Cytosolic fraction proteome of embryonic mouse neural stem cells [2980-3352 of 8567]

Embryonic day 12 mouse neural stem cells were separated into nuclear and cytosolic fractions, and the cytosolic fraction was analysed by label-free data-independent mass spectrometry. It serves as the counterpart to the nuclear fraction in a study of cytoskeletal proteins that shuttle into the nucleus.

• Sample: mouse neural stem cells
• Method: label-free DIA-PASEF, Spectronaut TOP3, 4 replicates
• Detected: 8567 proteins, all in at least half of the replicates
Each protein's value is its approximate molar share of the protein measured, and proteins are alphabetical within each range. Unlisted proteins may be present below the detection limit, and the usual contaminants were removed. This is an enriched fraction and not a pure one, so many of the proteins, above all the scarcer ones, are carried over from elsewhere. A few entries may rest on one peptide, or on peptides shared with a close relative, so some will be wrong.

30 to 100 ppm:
• AP2-associated protein kinase 1 (Aak1)  known location: cell membrane and membrane
• Protein AAR2 homolog (Aar2)
• Active breakpoint cluster region-related protein (Abr)  known location: cell projection and dendritic spine
• Arf-GAP with coiled-coil, ANK repeat and PH domain-containing protein 2 (Acap2)  known location: endosome membrane and cell membrane
• Acyl-coenzyme A thioesterase 13 (Acot13)  known location: cytoplasm and cytosol
• tRNA-specific adenosine deaminase 2 (Adat2)
• Arf-GAP with GTPase, ANK repeat and PH domain-containing protein 3 (Agap3)  known location: cytoplasm
• Acylglycerol kinase, mitochondrial (Agk)  known location: mitochondrion
• Alkyldihydroxyacetonephosphate synthase, peroxisomal (Agps)  known location: peroxisome
• Agrin (Agrn)  known location: synapse and cell membrane
• A-kinase anchor protein 13 (Akap13)  known location: cytoplasm and cytosol
• Aldose reductase-related protein 2 (Akr1b8)  known location: cytoplasm
• CD166 antigen (Alcam)  known location: cell membrane and cell projection
• AMMECR1-like protein (Ammecr1l)
• Amphiphysin (Amph)  known location: cytoplasmic vesicle and secretory vesicle
• Anaphase-promoting complex subunit 15 (Anapc15)
• Ankyrin repeat and IBR domain-containing protein 1 (Ankib1)
• Ankyrin repeat domain-containing protein 13A (Ankrd13a)  known location: cell membrane and late endosome
• Serine/threonine-protein phosphatase 6 regulatory ankyrin repeat subunit B (Ankrd44)
• MICOS complex subunit Mic27 (Apool)  known location: mitochondrion
• ADP-ribosylation factor GTPase-activating protein 2 (Arfgap2)  known location: cytoplasm and Golgi
• Protein ARK2N (Ark2n)  known location: nucleus
• ADP-ribosylation factor-like protein 1 (Arl1)  known location: Golgi and membrane
• Damage-control phosphatase ARMT1 (Armt1)
• Arsenite methyltransferase (As3mt)  known location: cytoplasm and cytosol
• Ankyrin repeat and SOCS box protein 3 (Asb3)  known location: cytoplasm
• Activating signal cointegrator 1 complex subunit 1 (Ascc1)  known location: nucleus
• Outer mitochondrial transmembrane helix translocase (Atad1)  known location: mitochondrion and peroxisome
• ATPase family AAA domain-containing protein 3A (Atad3a)  known location: mitochondrion
• Arginyl-tRNA--protein transferase 1 (Ate1)  known location: nucleus and cytoplasm
• Atlastin-2 (Atl2)  known location: endoplasmic reticulum
• ATP synthase peripheral stalk subunit F6, mitochondrial (Atp5pf)  known location: mitochondrion
• V-type proton ATPase 116 kDa subunit a 1 (Atp6v0a1)  known location: cytoplasmic vesicle and clathrin-coated vesicle membrane
• V-type proton ATPase subunit d 1 (Atp6v0d1)  known location: membrane and lysosome
• Transcriptional regulator ATRX (Atrx)  known location: nucleus and chromosome
• Aurora kinase A (Aurka)  known location: cytoplasm and cytoskeleton
• Autism susceptibility gene 2 protein homolog (Auts2)  known location: nucleus and cytoplasm
• Cell death regulator Aven (Aven)  known location: endomembrane system
• Late secretory pathway protein AVL9 homolog (Avl9)  known location: recycling endosome and membrane
• Transcription regulator protein BACH2 (Bach2)  known location: cytoplasm and nucleus
• B-cell CLL/lymphoma 9 protein (Bcl9)  known location: nucleus
• Breakpoint cluster region protein (Bcr)  known location: postsynaptic density and cell projection
• Biorientation of chromosomes in cell division protein 1 (Bod1)  known location: cytoplasm and cytoskeleton
• Transcription factor IIIB 90 kDa subunit (Brf1)  known location: nucleus
• Carbonic anhydrase 14 (Ca14)  known location: membrane
• Chromobox protein homolog 2 (Cbx2)  known location: nucleus and chromosome
• Coiled-coil domain-containing protein 117 (Ccdc117)  known location: cytoplasm and cytoskeleton
• Coiled-coil domain-containing protein 177 (Ccdc177)
• G1/S-specific cyclin-D3 (Ccnd3)  known location: nucleus and cytoplasm
• Cyclin-H (Ccnh)  known location: nucleus
• CD9 antigen (Cd9)  known location: cell membrane and membrane
• Hsp90 co-chaperone Cdc37-like 1 (Cdc37l1)  known location: cytoplasm
• Pre-mRNA-processing factor 17 (Cdc40)  known location: nucleus
• Cell surface hyaluronidase (Cemip2)  known location: cell membrane
• Centrosomal protein of 76 kDa (Cep76)  known location: cytoplasm and cytoskeleton
• Centrosomal protein of 78 kDa (Cep78)  known location: cytoplasm and cytoskeleton
• Chromatin assembly factor 1 subunit A (Chaf1a)  known location: nucleus
• Chromatin assembly factor 1 subunit B (Chaf1b)  known location: nucleus and cytoplasm
• Chromatin target of PRMT1 protein (Chtop)  known location: nucleus and nucleolus
• CDGSH iron-sulfur domain-containing protein 1 (Cisd1)  known location: mitochondrion
• Cytoskeleton-associated protein 2 (Ckap2)  known location: cytoplasm and cytoskeleton
• Cytoskeleton-associated protein 4 (Ckap4)  known location: endoplasmic reticulum and cell membrane
• Dual specificity protein kinase CLK3 (Clk3)  known location: nucleus and cytoplasm
• Mitochondrial disaggregase (Clpb)  known location: mitochondrion
• Clathrin light chain B (Cltb)  known location: cytoplasmic vesicle membrane and membrane
• N-acylneuraminate cytidylyltransferase (Cmas)  known location: nucleus
• CB1 cannabinoid receptor-interacting protein 1 (Cnrip1)
• Conserved oligomeric Golgi complex subunit 3 (Cog3)  known location: Golgi
• COMM domain-containing protein 5 (Commd5)  known location: nucleus and cytoplasm
• Ubiquinone biosynthesis monooxygenase COQ6, mitochondrial (Coq6)  known location: mitochondrion and Golgi
• Carboxypeptidase E (Cpe)  known location: cytoplasmic vesicle and secretory vesicle
• Protein cramped-like (Cramp1)  known location: nucleus
• Peroxisomal carnitine O-octanoyltransferase (Crot)  known location: peroxisome
• Cleavage stimulation factor subunit 2 tau variant (Cstf2t)  known location: nucleus
• Cathepsin Z (Ctsz)  known location: lysosome
• Cytoplasmic tRNA 2-thiolation protein 2 (Ctu2)  known location: cytoplasm
• Protein CutA (Cuta)
• Cytochrome b5 (Cyb5a)  known location: endoplasmic reticulum and microsome membrane
• Cytohesin-1 (Cyth1)  known location: cell membrane and cytoplasm
• UPF0462 protein C4orf33 homolog (D3Ertd751e)
• Leydig cell tumor 10 kDa protein homolog (D8Ertd738e)
• Dolichyl-diphosphooligosaccharide--protein glycosyltransferase subunit DAD1 (Dad1)  known location: endoplasmic reticulum
• Serine/threonine-protein kinase DCLK2 (Dclk2)  known location: cytoplasm and cytoskeleton
• ATP-dependent RNA helicase DDX55 (Ddx55)  known location: nucleus and nucleoplasm
• DNA fragmentation factor subunit alpha (Dffa)  known location: cytoplasm
• Deoxyhypusine synthase (Dhps)
• Deoxyhypusine hydroxylase (Dohh)
• Protein DPCD (Dpcd)
• Diphthine methyl ester synthase (Dph5)
• D-aminoacyl-tRNA deacylase 1 (Dtd1)  known location: nucleus and cytoplasm
• tRNA-dihydrouridine(16/17) synthase [NAD(P)(+)]-like (Dus1l)  known location: cytoplasm and nucleus
• Segment polarity protein dishevelled homolog DVL-2 (Dvl2)  known location: cell membrane and cytoplasm
• Dual specificity tyrosine-phosphorylation-regulated kinase 1A (Dyrk1a)  known location: nucleus
• E3 ubiquitin-protein ligase DZIP3 (Dzip3)  known location: cytoplasm
• Ephrin-B2 (Efnb2)  known location: cell membrane and cell junction
• Eukaryotic translation initiation factor 1A (Eif1a)  known location: cytoplasm
• Eukaryotic translation initiation factor 4E transporter (Eif4enif1)  known location: cytoplasm and nucleus
• Ephrin type-B receptor 2 (Ephb2)  known location: cell membrane and cell projection
• Epidermal growth factor receptor substrate 15 (Eps15)  known location: cytoplasm and cell membrane
• 3'-5' exoribonuclease 1 (Eri1)  known location: cytoplasm and nucleus
• Endoplasmic reticulum resident protein 44 (Erp44)  known location: endoplasmic reticulum
• Exocyst complex component 5 (Exoc5)  known location: cytoplasm and midbody
• Exosome complex component RRP46 (Exosc5)  known location: nucleus and nucleolus
• Protein FAM107B (Fam107b)
• Protein FAM76B (Fam76b)  known location: nucleus
• Fatty acyl-CoA reductase 1 (Far1)  known location: peroxisome
• F-box only protein 3 (Fbxo3)  known location: nucleus
• rRNA-processing protein FCF1 homolog (Fcf1)  known location: nucleus and nucleolus
• L-fucose kinase (Fcsk)
• Fasciculation and elongation protein zeta-1 (Fez1)  known location: cytoplasm and cytoskeleton
• Peptidyl-prolyl cis-trans isomerase FKBP8 (Fkbp8)  known location: mitochondrion
• Focadhesin (Focad)  known location: cell junction and focal adhesion
• Forkhead box protein K1 (Foxk1)  known location: nucleus and cytoplasm
• Fibronectin type III and SPRY domain-containing protein 1 (Fsd1)  known location: cytoplasm and cytoskeleton
• Ferritin heavy chain (Fth1)  known location: cytoplasm and cytoplasmic vesicle
• GRB2-associated-binding protein 1 (Gab1)
• GA-binding protein subunit beta-1 (Gabpb1)  known location: nucleus
• Cyclin-G-associated kinase (Gak)  known location: cytoplasm and perinuclear region
• Gigaxonin (Gan)  known location: cytoplasm and cytoskeleton
• DNA replication complex GINS protein PSF3 (Gins3)  known location: nucleus and chromosome
• Glycolipid transfer protein (Gltp)  known location: cytoplasm
• Cytokine-like nuclear factor N-PAC (Glyr1)  known location: nucleus and chromosome
• Guanine nucleotide-binding protein subunit alpha-13 (Gna13)  known location: membrane and melanosome
• Bifunctional UDP-N-acetylglucosamine 2-epimerase/N-acetylmannosamine kinase (Gne)  known location: cytoplasm and cytosol
• Glucosamine 6-phosphate N-acetyltransferase (Gnpnat1)  known location: Golgi and endosome membrane
• N-acetylglucosamine-6-sulfatase (Gns)  known location: lysosome
• GPALPP motifs-containing protein 1 (Gpalpp1)
• G patch domain-containing protein 11 (Gpatch11)  known location: chromosome and centromere
• G-patch domain and KOW motifs-containing protein (Gpkow)  known location: nucleus
• GPN-loop GTPase 2 (Gpn2)
• GPN-loop GTPase 3 (Gpn3)
• G protein-coupled receptor associated sorting protein 3 (Gprasp3)  known location: cytoplasm and nucleus
• Glutathione S-transferase Mu 7 (Gstm7)  known location: cytoplasm
• Histone H2A type 2-B (H2ac21)  known location: nucleus and chromosome
• HAUS augmin-like complex subunit 4 (Haus4)  known location: cytoplasm and cytoskeleton
• HAUS augmin-like complex subunit 7 (Haus7)  known location: cytoplasm and cytoskeleton
• HAUS augmin-like complex subunit 8 (Haus8)  known location: cytoplasm and cytoskeleton
• Histone deacetylase 3 (Hdac3)  known location: nucleus and chromosome
• HEAT repeat-containing protein 5B (Heatr5b)  known location: cytoplasm and perinuclear region
• E3 ubiquitin-protein ligase HECTD3 (Hectd3)  known location: cytoplasm and perinuclear region
• Probable E3 ubiquitin-protein ligase HERC4 (Herc4)  known location: cytoplasm and cytosol
• Hypermethylated in cancer 2 protein (Hic2)  known location: nucleus
• Inactive hydroxysteroid dehydrogenase-like protein 1 (Hsdl1)  known location: mitochondrion
• Checkpoint protein HUS1 (Hus1)  known location: nucleus and cytoplasm
• Isoamyl acetate-hydrolyzing esterase 1 homolog (Iah1)
• Intraflagellar transport protein 122 homolog (Ift122)  known location: cell projection and cilium
• Intraflagellar transport protein 140 homolog (Ift140)  known location: cytoplasm and cytoskeleton
• Integrator complex subunit 10 (Ints10)  known location: nucleus
• Integrator complex subunit 2 (Ints2)  known location: nucleus and cytoplasm
• Integrator complex subunit 3 (Ints3)  known location: nucleus and cytoplasm
• IQ calmodulin-binding motif-containing protein 1 (Iqcb1)  known location: cytoplasm and cytoskeleton
• Katanin p60 ATPase-containing subunit A1 (Katna1)  known location: cytoplasm and midbody
• E3 ubiquitin-protein ligase KCMF1 (Kcmf1)  known location: cytoplasm and late endosome
• BTB/POZ domain-containing protein KCTD5 (Kctd5)  known location: cytoplasm and cytosol
• Lysine-specific demethylase 5C (Kdm5c)  known location: nucleus
• Kelch-like protein 25 (Klhl25)
• Protein KTI12 homolog (Kti12)
• Kinectin (Ktn1)  known location: endoplasmic reticulum
• Kynurenine--oxoglutarate transaminase 1 (Kyat1)  known location: cytoplasm and cytosol
• Lysosome-associated membrane glycoprotein 2 (Lamp2)  known location: lysosome and endosome membrane
• LIM and calponin homology domains-containing protein 1 (Limch1)  known location: cytoplasm and cytoskeleton
• LIM domain-containing protein 1 (Limd1)  known location: cytoplasm and nucleus
• Protein ERGIC-53 (Lman1)  known location: endoplasmic reticulum and Golgi
• DISP complex protein LRCH3 (Lrch3)  known location: cytoplasm
• E3 ubiquitin-protein transferase MAEA (Maea)  known location: cytoplasm and nucleus
• Microtubule-associated protein RP/EB family member 3 (Mapre3)  known location: cytoplasm and cytoskeleton
• Cell surface glycoprotein MUC18 (Mcam)  known location: membrane
• Methylcrotonoyl-CoA carboxylase beta chain, mitochondrial (Mccc2)  known location: mitochondrion
• Microcephalin (Mcph1)  known location: cytoplasm and cytoskeleton
• NADP-dependent malic enzyme (Me1)  known location: cytoplasm
• Mediator of RNA polymerase II transcription subunit 10 (Med10)  known location: nucleus
• Mediator of RNA polymerase II transcription subunit 16 (Med16)  known location: nucleus
• Mediator of RNA polymerase II transcription subunit 23 (Med23)  known location: nucleus
• Mediator of RNA polymerase II transcription subunit 24 (Med24)  known location: nucleus
• eEF1A lysine and N-terminal methyltransferase (Mettl13)  known location: cytoplasm and nucleus
• Ubiquitin carboxyl-terminal hydrolase MINDY-1 (Mindy1)
• GATOR2 complex protein MIOS (Mios)  known location: lysosome
• Malectin (Mlec)  known location: endoplasmic reticulum
• Myeloid leukemia factor 2 (Mlf2)  known location: cytoplasm and nucleus
• Multiple myeloma tumor-associated protein 2 homolog (Mmtag2)
• Meiosis-specific nuclear structural protein 1 (Mns1)  known location: nucleus and cytoplasm
• Multiple PDZ domain protein (Mpdz)  known location: cell membrane and apical cell membrane
• MPN domain-containing protein (Mpnd)
• C-type mannose receptor 2 (Mrc2)  known location: membrane
• MORF4 family-associated protein 1 (Mrfap1)  known location: nucleus and cytoplasm
• Large ribosomal subunit protein uL15m (Mrpl15)  known location: mitochondrion
• Large ribosomal subunit protein bL17m (Mrpl17)  known location: mitochondrion
• Large ribosomal subunit protein uL18m (Mrpl18)  known location: mitochondrion
• Large ribosomal subunit protein bL19m (Mrpl19)  known location: mitochondrion
• Large ribosomal subunit protein bL28m (Mrpl28)  known location: mitochondrion
• Large ribosomal subunit protein mL45 (Mrpl45)  known location: mitochondrion
• Large ribosomal subunit protein uL29m (Mrpl47)  known location: mitochondrion
• Small ribosomal subunit protein mS22 (Mrps22)  known location: mitochondrion
• Small ribosomal subunit protein uS5m (Mrps5)  known location: mitochondrion
• Myocardin-related transcription factor B (Mrtfb)  known location: nucleus
• Mitochondrial peptide methionine sulfoxide reductase (Msra)  known location: mitochondrion and cytoplasm
• Microtubule cross-linking factor 3 (Mtcl3)  known location: membrane
• Protein LYRIC (Mtdh)  known location: endoplasmic reticulum and nucleus
• Phosphatidylinositol-3-phosphate phosphatase MTMR7 (Mtmr7)  known location: cytoplasm and endomembrane system
• NADH-ubiquinone oxidoreductase chain 1 (Mtnd1)  known location: mitochondrion
• E3 ubiquitin-protein ligase MYCBP2 (Mycbp2)  known location: nucleus and cell projection
• Unconventional myosin-Vb (Myo5b)  known location: cytoplasm
• Mitotic-spindle organizing protein 2 (Mzt2)  known location: cytoplasm and cytoskeleton
• Nucleus accumbens-associated protein 1 (Nacc1)  known location: nucleus and cytoplasm
• Gamma-soluble NSF attachment protein (Napg)  known location: membrane and Golgi
• Neurobeachin (Nbea)  known location: membrane and endomembrane system
• Neurocalcin-delta (Ncald)
• Condensin-2 complex subunit H2 (Ncaph2)  known location: nucleus
• Nuclear receptor coactivator 2 (Ncoa2)  known location: nucleus
• NADH dehydrogenase [ubiquinone] 1 alpha subcomplex subunit 9, mitochondrial (Ndufa9)  known location: mitochondrion
• NADH dehydrogenase [ubiquinone] 1 beta subcomplex subunit 4 (Ndufb4)  known location: mitochondrion
• NADH dehydrogenase [ubiquinone] 1 beta subcomplex subunit 9 (Ndufb9)  known location: mitochondrion
• Nuclear factor 1 B-type (Nfib)  known location: nucleus
• NK-tumor recognition protein (Nktr)  known location: cell membrane
• Nicotinamide/nicotinic acid mononucleotide adenylyltransferase 1 (Nmnat1)  known location: nucleus and cytoplasm
• Neuronal cell adhesion molecule (Nrcam)  known location: cell membrane and cell projection
• Sterol-4-alpha-carboxylate 3-dehydrogenase, decarboxylating (Nsdhl)  known location: endoplasmic reticulum and lipid droplet
• tRNA (cytosine(72)-C(5))-methyltransferase NSUN6 (Nsun6)  known location: cytoplasm
• U8 snoRNA-decapping enzyme (Nudt16)  known location: nucleus and nucleolus
• Kinetochore protein Nuf2 (Nuf2)  known location: nucleus and chromosome
• Nuclear mitotic apparatus protein 1 (Numa1)  known location: nucleus and nucleoplasm
• Prolyl 3-hydroxylase OGFOD1 (Ogfod1)  known location: cytoplasm and nucleus
• Dynamin-like GTPase OPA1, mitochondrial (Opa1)  known location: mitochondrion
• Ubiquitin thioesterase OTUB2 (Otub2)
• Pantothenate kinase 1 (Pank1)  known location: nucleus and nucleolus
• Protein PAT1 homolog 1 (Patl1)  known location: cytoplasm and p-body
• PAX3- and PAX7-binding protein 1 (Paxbp1)  known location: nucleus
• 3-phosphoinositide-dependent protein kinase 1 (Pdpk1)  known location: cytoplasm and nucleus
• Polyhomeotic-like protein 2 (Phc2)  known location: nucleus
• Phosphatidylinositol 3-kinase catalytic subunit type 3 (Pik3c3)  known location: midbody and late endosome
• Phosphatidylinositol 5-phosphate 4-kinase type-2 gamma (Pip4k2c)  known location: endoplasmic reticulum and cytoplasm
• Type 2 phosphatidylinositol 4,5-bisphosphate 4-phosphatase (Pip4p2)  known location: late endosome membrane and lysosome
• Pleiotropic regulator 1 (Plrg1)  known location: nucleus
• Plexin-B1 (Plxnb1)  known location: cell membrane
• Bifunctional polynucleotide phosphatase/kinase (Pnkp)  known location: nucleus
• Pyridoxine-5'-phosphate oxidase (Pnpo)
• DNA polymerase epsilon subunit 2 (Pole2)  known location: nucleus
• DNA-directed RNA polymerase I subunit RPA1 (Polr1a)  known location: nucleus and nucleolus
• Inorganic pyrophosphatase 2, mitochondrial (Ppa2)  known location: mitochondrion
• Peroxisome proliferator-activated receptor delta (Ppard)  known location: nucleus
• RING-type E3 ubiquitin-protein ligase PPIL2 (Ppil2)  known location: nucleus
• Protein phosphatase 1 regulatory subunit 1A (Ppp1r1a)
• Palmitoyl-protein thioesterase 1 (Ppt1)  known location: lysosome and secreted
• 5'-AMP-activated protein kinase catalytic subunit alpha-1 (Prkaa1)  known location: cytoplasm and nucleus
• cAMP-dependent protein kinase catalytic subunit beta (Prkacb)  known location: cytoplasm and cell membrane
• DNA-dependent protein kinase catalytic subunit (Prkdc)  known location: nucleus and nucleolus
• Prominin-1 (Prom1)  known location: apical cell membrane and cell projection
• Prostaglandin F2 receptor negative regulator (Ptgfrn)  known location: endoplasmic reticulum and Golgi
• Tyrosine-protein phosphatase non-receptor type 6 (Ptpn6)  known location: cytoplasm and nucleus
• Tyrosine-protein phosphatase non-receptor type 9 (Ptpn9)  known location: cytoplasm
• PWWP domain-containing DNA repair factor 3A (Pwwp3a)  known location: nucleus
• Ester hydrolase C11orf54 homolog (Q91V76)  known location: nucleus and cytoplasm
• Ashwin (Q922M7)  known location: nucleus
• R3H and coiled-coil domain-containing protein 1 (R3hcc1)
• Ras-related protein Rab-1B (Rab1b)  known location: cytoplasm and membrane
• Ras-related protein Rab-35 (Rab35)  known location: cell membrane and membrane
• Ras-related protein Rab-3A (Rab3a)  known location: cytoplasm and cytosol
• Ras-related protein Rab-8B (Rab8b)  known location: cell membrane and cytoplasmic vesicle
• RalA-binding protein 1 (Ralbp1)  known location: cell membrane and cytoplasm
• Retinoblastoma-binding protein 5 (Rbbp5)  known location: nucleus
• Retinoblastoma-like protein 1 (Rbl1)  known location: nucleus
• RNA-binding protein 15 (Rbm15)  known location: nucleus and nucleoplasm
• RNA-binding protein 33 (Rbm33)  known location: nucleus and cytoplasm
• RNA-binding motif, single-stranded-interacting protein 2 (Rbms2)  known location: nucleus
• RNA binding motif protein, X-linked-like-1 (Rbmxl1)  known location: nucleus
• RCC1 and BTB domain-containing protein 1 (Rcbtb1)  known location: nucleus
• DNA-binding protein REPIN1 (Repin1)  known location: nucleus and cytoplasm
• Required for excision 1-B domain-containing protein (Rex1bd)
• Rho-related GTP-binding protein RhoB (Rhob)  known location: late endosome membrane and cell membrane
• Rho-related GTP-binding protein RhoC (Rhoc)  known location: cell membrane and cleavage furrow
• Mitochondrial Rho GTPase 1 (Rhot1)  known location: mitochondrion
• Chaperone Ric-8B (Ric8b)  known location: cytoplasm and cell cortex
• RILP-like protein 1 (Rilpl1)  known location: cytoplasm and cytosol
• RNA ligase 1 (Rlig1)
• E3 ubiquitin-protein ligase RMND5A (Rmnd5a)  known location: nucleus and nucleoplasm
• Ribose-5-phosphate isomerase (Rpia)
• Active regulator of SIRT1 (Rps19bp1)  known location: nucleus and nucleolus
• Ribosome-binding protein 1 (Rrbp1)  known location: endoplasmic reticulum
• Replication termination factor 2 (Rtf2)  known location: chromosome
• RUN and FYVE domain-containing protein 1 (Rufy1)  known location: early endosome membrane
• Histone deacetylase complex subunit SAP130 (Sap130)  known location: nucleus
• Small COPII coat GTPase SAR1A (Sar1a)  known location: endoplasmic reticulum and Golgi
• NAD(+) hydrolase SARM1 (Sarm1)  known location: cytoplasm and cell projection
• Serine/threonine-protein kinase SBK1 (Sbk1)  known location: cytoplasm
• SEC14 domain and spectrin repeat-containing protein 1 (Sestd1)
• Sphingosine-1-phosphate lyase 1 (Sgpl1)  known location: endoplasmic reticulum
• SH2B adapter protein 1 (Sh2b1)  known location: cytoplasm and membrane
• SH3 and PX domain-containing protein 2B (Sh3pxd2b)  known location: cytoplasm and cell projection
• NAD-dependent protein deacetylase sirtuin-1 (Sirt1)  known location: nucleus and pml body
• SLAIN motif-containing protein 2 (Slain2)  known location: cytoplasm and cytoskeleton
• Mitochondrial 2-oxoglutarate/malate carrier protein (Slc25a11)  known location: mitochondrion
• Electrogenic aspartate/glutamate antiporter SLC25A12, mitochondrial (Slc25a12)  known location: mitochondrion
• Electrogenic aspartate/glutamate antiporter SLC25A13, mitochondrial (Slc25a13)  known location: mitochondrion
• Sodium-coupled neutral amino acid transporter 7 (Slc38a7)  known location: lysosome and cell projection
• SAFB-like transcription modulator (Sltm)  known location: nucleus
• Mothers against decapentaplegic homolog 2 (Smad2)  known location: cytoplasm and nucleus
• Mothers against decapentaplegic homolog 3 (Smad3)  known location: cytoplasm and nucleus
• Synaptosomal-associated protein 29 (Snap29)  known location: cytoplasm and Golgi
• Transcription factor SOX-5 (Sox5)  known location: nucleus
• Msx2-interacting protein (Spen)  known location: nucleus
• Sterol regulatory element-binding protein 2 (Srebf2)  known location: endoplasmic reticulum and Golgi
• Single-stranded DNA-binding protein, mitochondrial (Ssbp1)  known location: mitochondrion
• Microtubule nucleation factor SSNA1 (Ssna1)  known location: nucleus and cytoplasm
• StAR-related lipid transfer protein 4 (Stard4)
• Double-stranded RNA-binding protein Staufen homolog 2 (Stau2)  known location: cytoplasm and nucleus
• Serine/threonine-protein kinase 3 (Stk3)  known location: cytoplasm and nucleus
• Sin3 histone deacetylase corepressor complex component SDS3 (Suds3)  known location: nucleus
• Transcription elongation factor SPT6 (Supt6h)  known location: nucleus
• Polycomb protein Suz12 (Suz12)  known location: nucleus and chromosome
• Synaptogyrin-3 (Syngr3)  known location: cytoplasmic vesicle and secretory vesicle
• Tubulin-specific chaperone cofactor E-like protein (Tbcel)  known location: cytoplasm and cytoskeleton
• Transcription factor E2-alpha (Tcf3)  known location: nucleus
• T-complex protein 11-like protein 1 (Tcp11l1)
• CST complex subunit TEN1 (Ten1)  known location: nucleus and chromosome
• Testis-expressed protein 10 (Tex10)  known location: nucleus and nucleolus
• Transcription factor A, mitochondrial (Tfam)  known location: mitochondrion and nucleus
• THAP domain-containing protein 11 (Thap11)  known location: nucleus and cytoplasm
• THO complex subunit 2 (Thoc2)  known location: nucleus and cytoplasm
• Serine/threonine-protein kinase tousled-like 2 (Tlk2)  known location: nucleus and nucleoplasm
• Talin-2 (Tln2)  known location: cytoplasm and cell junction
• Transmembrane 9 superfamily member 4 (Tm9sf4)  known location: membrane and Golgi
• Porimin (Tmem123)  known location: membrane
• Trinucleotide repeat-containing gene 6B protein (Tnrc6b)  known location: cytoplasm and p-body
• Toll-interacting protein (Tollip)  known location: cytoplasm and endosome
• Target of Myb1 membrane trafficking protein (Tom1)  known location: cytoplasm and endosome membrane
• TOM1-like protein 2 (Tom1l2)
• Trafficking protein particle complex subunit 6B (Trappc6b)  known location: Golgi and endoplasmic reticulum
• Transcription intermediary factor 1-alpha (Trim24)  known location: nucleus and cytoplasm
• Cdc42-interacting protein 4 (Trip10)  known location: cytoplasm and cytoskeleton
• tRNA-splicing endonuclease subunit Sen15 (Tsen15)  known location: nucleus and nucleolus
• Tetratricopeptide repeat protein 9A (Ttc9)
• Tubulin--tyrosine ligase (Ttl)
• Tubulin beta-6 chain (Tubb6)  known location: cytoplasm and cytoskeleton
• Thioredoxin domain-containing protein 12 (Txndc12)  known location: endoplasmic reticulum
• tRNA wybutosine-synthesizing protein 3 homolog (Tyw3)
• Ubiquitin-conjugating enzyme E2 E3 (Ube2e3)  known location: nucleus and cytoplasm
• Ubiquitin-conjugating enzyme E2 T (Ube2t)  known location: nucleus
• Ubiquitin conjugation factor E4 A (Ube4a)  known location: cytoplasm
• UBX domain-containing protein 6 (Ubxn6)  known location: cytoplasm and cytosol
• Ubiquitin-conjugating enzyme E2 variant 3 (Uevld)
• Ubiquitin carboxyl-terminal hydrolase 16 (Usp16)  known location: nucleus and cytoplasm
• Ubiquitin carboxyl-terminal hydrolase 34 (Usp34)
• Protein UXT (Uxt)  known location: cytoplasm and nucleus
• Synaptic vesicle membrane protein VAT-1 homolog-like (Vat1l)
• Guanine nucleotide exchange factor VAV2 (Vav2)
• Protein N-lysine methyltransferase METTL21D (Vcpkmt)  known location: cytoplasm
• VPS35 endosomal protein-sorting factor-like (Vps35l)  known location: membrane and endosome
• Vacuolar protein sorting-associated protein 51 homolog (Vps51)  known location: Golgi and recycling endosome
• Vesicle transport through interaction with t-SNAREs homolog 1B (Vti1b)  known location: early endosome membrane and late endosome membrane
• WASH complex subunit 4 (Washc4)  known location: early endosome
• WD repeat-containing protein 11 (Wdr11)  known location: cytoplasm and cytoskeleton
• WD repeat-containing protein 7 (Wdr7)
• WD repeat-containing protein 74 (Wdr74)  known location: nucleus and nucleolus
• WAS/WASL-interacting protein family member 2 (Wipf2)  known location: cytoplasm and cytoskeleton
• ATPase WRNIP1 (Wrnip1)  known location: nucleus and cytoplasm
• WW domain-containing oxidoreductase (Wwox)  known location: cytoplasm and nucleus
• Xylulose kinase (Xylb)
• Threonylcarbamoyl-AMP synthase (Yrdc)  known location: cytoplasm and mitochondrion
• YTH domain-containing protein 1 (Ythdc1)  known location: nucleus
• Zinc finger and BTB domain-containing protein 18 (Zbtb18)  known location: nucleus
• Zinc finger CCCH domain-containing protein 14 (Zc3h14)  known location: nucleus
• AN1-type zinc finger protein 1 (Zfand1)  known location: cytoplasm and stress granule
• mRNA decay activator protein ZFP36L1 (Zfp36l1)  known location: nucleus and cytoplasm
• Zinc finger protein 22 (Znf22)  known location: nucleus
• Zinc finger protein 24 (Znf24)  known location: nucleus
• Zinc finger protein 280D (Znf280d)  known location: nucleus
• DBIRD complex subunit ZNF326 (Znf326)  known location: nucleus
• Zinc finger protein 629 (Znf629)  known location: nucleus
• Zinc-regulated GTPase metalloprotein activator 1 (Zng1)  known location: nucleus
• Zinc finger HIT domain-containing protein 2 (Znhit2)
• Zinc finger and SCAN domain-containing protein 21 (Zscan21)  known location: nucleus
• Protein zwilch homolog (Zwilch)  known location: chromosome and centromere
• Protein zyg-11 homolog B (Zyg11b)